## Dis3, DIS3 homolog, exosome endoribonuclease and 3'-5' exoribonuclease in Rattus norvegicus

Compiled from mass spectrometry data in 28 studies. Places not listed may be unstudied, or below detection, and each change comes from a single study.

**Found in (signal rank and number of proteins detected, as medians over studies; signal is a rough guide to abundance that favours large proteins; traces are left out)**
- heart primordium; no. 900 of 7200 (1 study)
- thymus; no. 860 of 3800 (1 study)
- primitive heart tube; no. 1300 of 7100 (1 study)
- PC12 cells; no. 1300 of 3700 (2 studies, 810 to 1800)
- cultured neuronal cells; no. 1800 of 6300 (1 study)
- neurointermediate lobe of pituitary; no. 2100 of 7400 (2 studies)
- INS-1E cells; no. 2600 of 10000 (1 study)
- spermatids; no. 1700 of 4200 (1 study)
- INS-1 cells; no. 1900 of 5000 (1 study)
- astrocytes; no. 1700 of 3700 (1 study)
- R28 cells; no. 1800 of 4200 (1 study)
- oligodendrocyte precursor cells; no. 1700 of 3400 (1 study)
- Sertoli cells; no. 2000 of 4400 (1 study)
- ovary; no. 1600 of 2400 (1 study)
- spermatocytes; no. 2100 of 4300 (1 study)
- kidney; no. 2800 of 7300 (3 studies, 2600 to 3300)
- lung; no. 3000 of 7600 (2 studies, 2900 to 3100)
- prostate; no. 2200 of 3900 (1 study)
- NR8383 cells; no. 2800 of 6000 (1 study)
- testis; no. 2700 of 5600 (1 study)
- cortical neurons; no. 2600 of 4700 (1 study)
- bone marrow mesenchymal stromal cells; no. 3400 of 7300 (1 study)
- right atrium; no. 3200 of 5700 (1 study)
- left atrium; no. 3300 of 5600 (1 study)
- cerebellum molecular layer; no. 3100 of 5100 (1 study)
- right ventricle; no. 3200 of 5300 (1 study)
- cardiomyocytes; no. 3700 of 5500 (1 study)
- heart; no. 4100 of 6500 (2 studies, 3900 to 4300)
- left ventricle; no. 3700 of 5400 (1 study)
- glomerulus; no. 4100 of 6200 (1 study)
- kidney tubules; no. 4100 of 5900 (1 study)

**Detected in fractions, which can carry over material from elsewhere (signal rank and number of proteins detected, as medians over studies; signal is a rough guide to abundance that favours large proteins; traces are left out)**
- INS-1E cells, cytoplasm; no. 1700 of 6800 (1 study)
- INS-1E cells, nucleus; no. 2700 of 9300 (1 study)
- INS-1E cells, membranes; no. 2700 of 9300 (1 study)

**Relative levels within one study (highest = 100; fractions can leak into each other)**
- fractions of INS-1E cells: cytoplasm 100, whole 49, nucleus 46, membranes 41

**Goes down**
- angiotumoroid (tumor cells plus microvascular fragments) vs microvascular fragment spheroid, in angiotumoroids of primary rat breast tumor cells co-cultured with adipose-derived microvascular fragments in low-attachment culture vs spheroids of rat adipose-derived microvascular fragments grown in low-attachment culture: 1.6-fold (n=4)

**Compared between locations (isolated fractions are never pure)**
- testis vs kidney, in Rattus norvegicus: 1.5-fold higher (n=4)